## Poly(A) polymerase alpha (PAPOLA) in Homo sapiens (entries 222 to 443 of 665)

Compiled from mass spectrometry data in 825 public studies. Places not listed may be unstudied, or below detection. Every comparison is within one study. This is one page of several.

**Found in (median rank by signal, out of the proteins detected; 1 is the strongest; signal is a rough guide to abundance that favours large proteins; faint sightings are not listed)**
* NIH:OVCAR-3 cells; rank 1900 of 4900 (1 study)
* LN-229 cells; rank 1500 of 2900 (1 study)
* LUHMES cells; rank 1900 of 4700 (2 studies, 1800 to 1900)
* IMR-32 cells; rank 1500 of 3200 (1 study)
* 22Rv1 cells; rank 2100 of 6000 (5 studies, 1000 to 3200)
* LS1034 cells; rank 2400 of 7900 (1 study)
* induced neurons; rank 2100 of 5900 (5 studies, 800 to 2800)
* OCI-AML3 cells; rank 1800 of 4300 (3 studies, 1100 to 2100)
* colon organoids; rank 2000 of 5400 (2 studies, 1600 to 2500)
* prostate cancer organoids; rank 2300 of 7100 (1 study)
* MDA-MB-231 cells; rank 2100 of 5700 (22 studies, middle half 1400 to 2500)
* double-positive cells; rank 2100 of 5800 (1 study)
* HUVEC-CS cells; rank 2100 of 5900 (1 study)
* ML-2 cells; rank 2100 of 5800 (1 study)
* neuroblastoma cells; rank 1700 of 3800 (1 study)
* SK-N-BE(2)-C cells; rank 1900 of 4700 (1 study)
* SET-2 cells; rank 2200 of 5900 (1 study)
* iPSC-derived astrocytes (Homo sapiens with JC polyomavirus); rank 2400 of 7600 (1 study)
* medulloblastoma; rank 2500 of 7700 (2 studies, 2400 to 2600)
* hTERT RPE-1 cells; rank 2500 of 7800 (2 studies, 1900 to 3000)
* HepAD38 cells; rank 1900 of 4400 (1 study)
* cancer-associated fibroblasts; rank 2300 of 6700 (2 studies, 1800 to 2800)
* HEL92.1.7 cells; rank 2100 of 5800 (1 study)
* oral squamous cell carcinoma tissue; rank 1200 of 1700 (1 study)
* HaCaT cells; rank 2400 of 7100 (4 studies, 2200 to 2700)
* HD-MB03 cells; rank 1900 of 4300 (2 studies, 1600 to 2100)
* placenta barrier model; rank 2400 of 7000 (1 study)
* aortic smooth muscle cells; rank 2100 of 5300 (1 study)
* BJ-5ta cells; rank 2300 of 6400 (1 study)
* peripheral blood leukemia cells; rank 2100 of 5600 (3 studies, 2000 to 2400)
* diffuse intrinsic pontine glioma cells; rank 1800 of 3800 (1 study)
* kidney tubular epithelial cells; rank 2700 of 9200 (1 study)
* 1321N1 cells; rank 3000 of 11000 (1 study)
* mobilized peripheral blood CD34+ cells; rank 2600 of 8300 (1 study)
* brain endothelial cells; rank 2600 of 8500 (1 study)
* aortic endothelial cells; rank 2700 of 8600 (1 study)
* colon cancer cells; rank 2300 of 6100 (1 study)
* MM.1S cells; rank 2400 of 6800 (5 studies, 1400 to 2900)
* KM12 cells; rank 2100 of 5500 (2 studies, 1500 to 2800)
* AML blasts; rank 2200 of 5800 (2 studies, 2100 to 2300)
* epithelial cells; rank 1500 of 2900 (1 study)
* N/TERT keratinocytes; rank 2000 of 4700 (1 study)
* pancreatic neuroendocrine neoplasm; rank 2400 of 7000 (1 study)
* A375 cells; rank 2300 of 6000 (12 studies, middle half 1800 to 2600)
* LNCaP cells; rank 2300 of 6100 (6 studies, 1800 to 2900)
* HCT-15 cells; rank 2200 of 5900 (2 studies, 2200 to 2300)
* neurons; rank 2200 of 5800 (1 study)
* hematopoietic stem cells; rank 1700 of 3500 (1 study)
* NT2-D1 cells; rank 2000 of 4800 (1 study)
* SW48 cells; rank 1700 of 3400 (1 study)
* MCF-7 cells; rank 2100 of 5200 (26 studies, middle half 1800 to 2300)
* A431/CCKBR cells; rank 1700 of 3500 (1 study)
* iPS cells; rank 1900 of 4300 (3 studies, 1700 to 2000)
* HFFF-TERT fibroblasts (Homo sapiens with Human betaherpesvirus 5); rank 2500 of 7000 (2 studies, 2300 to 2600)
* SEM cells; rank 2700 of 8100 (1 study)
* SW1990 cells; rank 2500 of 7000 (1 study)
* NCI-H1975 cells; rank 2200 of 5500 (2 studies, 1500 to 2900)
* skeletal muscle fibers; rank 1700 of 3200 (1 study)
* Huh7 cells (Homo sapiens with Severe acute respiratory syndrome coronavirus 2); rank 2300 of 5900 (2 studies, 2000 to 2600)
* gastric cancer cell lines; rank 2600 of 7500 (1 study)
* pluripotent stem cells; rank 2200 of 5600 (1 study)
* NCI-H838 cells; rank 1700 of 3100 (1 study)
* OVCAR-3 cells; rank 2800 of 8700 (2 studies, 2100 to 3400)
* Kasumi-1 cells; rank 2000 of 4500 (3 studies, 990 to 2500)
* A-498 cells; rank 2600 of 7400 (1 study)
* pancreas; rank 2400 of 6300 (2 studies, 1900 to 2900)
* BT-20 cells; rank 2700 of 8100 (1 study)
* low-density neutrophils; rank 1700 of 3200 (1 study)
* Calu-3 cells; rank 2600 of 7400 (2 studies, 2100 to 3100)
* U251 cells; rank 2500 of 6600 (2 studies, 2100 to 2800)
* T47D cells; rank 2300 of 5600 (5 studies, 580 to 2900)
* SKM-1 cells; rank 2400 of 6000 (1 study)
* ARPE-19 cells; rank 2500 of 6600 (2 studies, 1800 to 3100)
* retinal pigment epithelium; rank 2600 of 7100 (1 study)
* skin tumor; rank 2500 of 6500 (1 study)
* OKF6/TERT1 cells; rank 2000 of 4100 (1 study)
* U2OS cells; rank 2500 of 6700 (11 studies, middle half 1300 to 2800)
* Caco-2 cells; rank 2200 of 5200 (5 studies, 1400 to 2900)
* pericytes; rank 2500 of 6500 (1 study)
* RD cells; rank 2700 of 7700 (2 studies, 2200 to 3300)
* ovarian tumor; rank 2700 of 7300 (3 studies, 2400 to 2900)
* HepG2 cells; rank 2500 of 6400 (18 studies, middle half 2000 to 2800)
* Ewing sarcoma cells; rank 2700 of 7300 (1 study)
* iPSC-derived cardiac cells; rank 2600 of 6800 (1 study)
* T-ALL cells; rank 2700 of 7500 (1 study)
* BLM cells; rank 2800 of 7700 (1 study)
* U937 cells; rank 2300 of 5400 (6 studies, 1300 to 2700)
* HPAF-II cells; rank 2200 of 4900 (1 study)
* CD8+ T cells; rank 1700 of 2800 (2 studies, 1500 to 1800)
* DLD-1 cells; rank 2100 of 4600 (7 studies, 1400 to 3600)
* NB4 cells; rank 2200 of 4900 (2 studies, 2200 to 2300)
* A549-ACE2 cells; rank 2400 of 5700 (3 studies, 1800 to 3200)
* subcutaneous adipose tissue; rank 2000 of 3900 (1 study)
* cerebral organoids; rank 2600 of 6800 (5 studies, 2300 to 4100)
* synovial membrane; rank 2600 of 7000 (1 study)
* SK-MEL-28 cells; rank 3300 of 11000 (1 study)
* telencephalic organoids; rank 2500 of 5900 (1 study)
* SNU-423 cells; rank 2600 of 6600 (1 study)
* cortical organoids; rank 2200 of 4900 (4 studies, 1800 to 2800)
* HaCaT cells (Homo sapiens with Human alphaherpesvirus 1); rank 2400 of 5800 (1 study)
* SW480 and SW620 cells; rank 1900 of 3700 (1 study)
* cholangiocytes; rank 2800 of 7500 (1 study)
* bladder cancer cell lines; rank 2200 of 4900 (1 study)
* EGI-1 cells; rank 2500 of 5800 (1 study)
* Burkitt lymphoma tumor; rank 2300 of 4900 (1 study)
* AC16 cells; rank 2600 of 6500 (2 studies, 2200 to 3100)
* AGS cells; rank 2300 of 5300 (3 studies, 1500 to 2600)
* UPMM3 cells; rank 1800 of 3200 (1 study)
* T cells; rank 2200 of 4800 (4 studies, 2100 to 2800)
* bone marrow mesenchymal stem cells; rank 2700 of 7100 (1 study)
* EBC-1 cells; rank 2700 of 7100 (1 study)
* SK-MEL-147 cells; rank 2900 of 8000 (1 study)
* pericytes (Homo sapiens with Human immunodeficiency virus 1 with Severe acute respiratory syndrome coronavirus 2); rank 2600 of 6500 (1 study)
* MEG-01 cells; rank 2800 of 7300 (2 studies, 2600 to 2900)
* Huh-7 Lunet cells; rank 1700 of 2700 (1 study)
* CD34+ bone marrow cells; rank 2100 of 4100 (1 study)
* LS174T cells; rank 2300 of 4700 (2 studies, 1800 to 2700)
* lung endothelial cells; rank 3100 of 8500 (1 study)
* HFF-1 cells (Homo sapiens with Human betaherpesvirus 5); rank 2400 of 5100 (1 study)
* GAMG cells; rank 2800 of 7000 (2 studies, 2100 to 3400)
* colorectal tumor; rank 3000 of 8000 (2 studies, 2400 to 3600)
* pericytes (Homo sapiens with Severe acute respiratory syndrome coronavirus 2); rank 2700 of 6500 (1 study)
* ACH-3P cells; rank 1700 of 2600 (1 study)
* A549-ACE2 cells (Homo sapiens with Severe acute respiratory syndrome coronavirus 2); rank 2500 of 5700 (3 studies, 1900 to 3100)
* cardiac endothelial cells; rank 3100 of 8400 (1 study)
* HEK293A cells; rank 2200 of 4400 (1 study)
* MelJuSo cells; rank 2800 of 6700 (1 study)
* kidney endothelial cells; rank 3100 of 8500 (1 study)
* liver endothelial cells; rank 3100 of 8400 (1 study)
* spleen; rank 1900 of 3200 (1 study)
* HUVEC; rank 2900 of 7500 (4 studies, 2400 to 3200)
* MRC-5 cells; rank 2300 of 4700 (2 studies, 1700 to 2900)
* monocytes; rank 2100 of 3900 (1 study)
* H1975 cells; rank 1900 of 3000 (1 study)
* NCI-H2030 cells; rank 2600 of 5600 (2 studies, 1900 to 3300)
* Jurkat cells; rank 2900 of 7100 (10 studies, middle half 2100 to 3300)
* KM12C cells; rank 2800 of 6800 (1 study)
* granulosa cells; rank 2600 of 5700 (1 study)
* iPSC-derived neurons; rank 2800 of 6800 (6 studies, 1800 to 3700)
* iPSC-derived cardiomyocyte differentiation culture; rank 2300 of 4400 (1 study)
* LM3 cells; rank 2500 of 5300 (1 study)
* germinal vesicle oocytes; rank 2700 of 6000 (1 study)
* A431 cells; rank 3100 of 8000 (2 studies, 2900 to 3400)
* HBEC3-KT cells; rank 2400 of 4600 (1 study)
* chronic lymphocytic leukemia cells; rank 2200 of 3800 (3 studies, 1700 to 2400)
* DAOY cells; rank 2700 of 5900 (2 studies, 1100 to 4400)
* Hep3B2.1-7 cells; rank 2900 of 6600 (1 study)
* CHME3 cells; rank 2200 of 3800 (1 study)
* peripheral blood AML blasts; rank 2700 of 5500 (1 study)
* melanoma; rank 3100 of 7300 (3 studies, 1700 to 3200)
* osteoblasts; rank 3000 of 7100 (1 study)
* lung adenocarcinoma cells; rank 3000 of 7100 (2 studies, 2800 to 3200)
* breast; rank 2800 of 5900 (1 study)
* MD55A3 cells; rank 3200 of 7700 (1 study)
* MFM223 and MDA-MB-231 cells; rank 3000 of 6900 (1 study)
* SK-OV-3 cells; rank 2500 of 4800 (3 studies, 2200 to 2600)
* OE33 cells; rank 2700 of 5500 (1 study)
* organotypic epidermis; rank 3000 of 6700 (1 study)
* MO3.13 cells; rank 2100 of 3200 (1 study)
* UPMD2 cells; rank 2100 of 3200 (1 study)
* CaOV3 cells; rank 2600 of 5000 (1 study)
* trophectoderm stem cells; rank 2000 of 3000 (1 study)
* brain microvascular endothelial cells; rank 2600 of 4900 (5 studies, 2400 to 3800)
* HEK293T cells (Homo sapiens with Severe acute respiratory syndrome coronavirus 2); rank 2700 of 5200 (1 study)
* liver sinusoidal endothelial cells; rank 3100 of 6800 (1 study)
* AC16 cells (Homo sapiens with Severe acute respiratory syndrome coronavirus 2); rank 2500 of 4400 (1 study)
* skin organoid epidermis; rank 3100 of 7100 (1 study)
* stem cell-derived islets; rank 2500 of 4700 (1 study)
* hCMEC/D3 cells; rank 2800 of 5500 (2 studies, 2200 to 3300)
* NCI-H292 cells; rank 2900 of 6000 (1 study)
* KURAMOCHI cells; rank 2700 of 5100 (1 study)
* HFF-1 cells; rank 2700 of 5400 (3 studies, 2300 to 3300)
* Capan-2 cells; rank 2600 of 4900 (1 study)
* SK-MEL-2 cells; rank 3000 of 6600 (1 study)
* Hs 578T cells; rank 2800 of 5600 (2 studies, 2100 to 3600)
* brainstem organoids; rank 2000 of 3000 (1 study)
* OVCAR-8 cells; rank 2900 of 6000 (1 study)
* endometrium; rank 2400 of 4000 (1 study)
* endothelial cells; rank 2500 of 4300 (1 study)
* midbrain organoids; rank 3000 of 6300 (1 study)
* SiHa cells (Homo sapiens with Human papillomavirus type 16); rank 2400 of 3900 (1 study)
* pancreatic islets; rank 2700 of 5200 (2 studies, 2200 to 3300)
* WPMY-1 cells; rank 2100 of 3100 (1 study)
* pancreatic duct-like organoids; rank 2700 of 5200 (2 studies, 2600 to 2900)
* dermal lymphatic endothelial cells; rank 2600 of 4600 (1 study)
* H4 cells; rank 2700 of 5100 (1 study)
* SK-N-SH cells (Homo sapiens with Severe acute respiratory syndrome coronavirus 2); rank 2600 of 4600 (1 study)
* iPSC-derived cardioids; rank 2600 of 4600 (1 study)
* skin fibroblasts; rank 2500 of 4100 (3 studies, 1900 to 6200)
* activated CD4+ T cells; rank 2300 of 3400 (1 study)
* colon mucosa; rank 2600 of 4600 (2 studies, 2300 to 2900)
* blood outgrowth endothelial cells; rank 3500 of 8300 (1 study)
* dental pulp stem cells; rank 2600 of 4400 (1 study)
* HEL cells; rank 2900 of 5500 (1 study)
* iPSC-derived midbrain progenitor cells; rank 3200 of 6700 (1 study)
* SNU-387 cells; rank 3100 of 6300 (2 studies, 2800 to 3400)
* OMM2.3 cells; rank 2200 of 3300 (1 study)
* MRC-5 cells (Homo sapiens with Simian adenovirus Y25 with Severe acute respiratory syndrome coronavirus 2); rank 3000 of 5900 (1 study)
* 2-cell embryo; rank 3100 of 6100 (1 study)
* LPS141 cells; rank 3200 of 6600 (1 study)
* induced regulatory T cells; rank 2300 of 3500 (1 study)
* blood neutrophils; rank 2700 of 4500 (3 studies, 2500 to 2900)
* HPNE cells; rank 2800 of 4900 (1 study)
* breast tumor; rank 2800 of 4900 (3 studies, 2400 to 3100)
* Huh7 xenograft tumor (Homo sapiens with Mus musculus); rank 2600 of 4400 (1 study)
* RPE1 cells; rank 2800 of 5100 (2 studies, 2400 to 3300)
* Expi293F cells; rank 2300 of 3400 (1 study)
* neutrophils; rank 2500 of 3900 (2 studies, 1600 to 3400)
* lung tumor; rank 3200 of 6600 (3 studies, 2200 to 3300)
* NCI-H1650 cells; rank 2300 of 3300 (1 study)
* HMEC-1 cells; rank 2300 of 3300 (1 study)
* soleus muscle; rank 3000 of 5800 (1 study)
* MDA-MB-415 cells; rank 2600 of 4000 (1 study)
* colon goblet cells; rank 3300 of 6800 (1 study)
* myotubes; rank 2800 of 4800 (1 study)
* A549-ACE2 cells (Homo sapiens with Severe acute respiratory syndrome-related coronavirus); rank 3100 of 5700 (1 study)
* iPSC-derived macrophages; rank 3400 of 7200 (2 studies, 2900 to 4000)
* KGN cells; rank 2700 of 4600 (2 studies, 2600 to 2900)
* mature monocyte-derived dendritic cells (Homo sapiens with human herpesvirus 2); rank 2500 of 3800 (1 study)
* HCC1937 cells; rank 2600 of 4100 (1 study)
* C3A cells; rank 2400 of 3400 (1 study)
* umbilical vein endothelial cells; rank 3100 of 5900 (3 studies, 2300 to 3200)